Homo sapiens hCG_18987 – Epididymis secretory sperm binding protein

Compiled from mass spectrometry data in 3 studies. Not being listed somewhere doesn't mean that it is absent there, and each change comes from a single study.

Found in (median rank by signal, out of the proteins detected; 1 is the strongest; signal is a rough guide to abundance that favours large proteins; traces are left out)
- T24 cells | no. 1400 of 5700 (1 study)
- LM2 cells | no. 1800 of 7400 (1 study)
- blood platelets | no. 2800 of 4100 (1 study)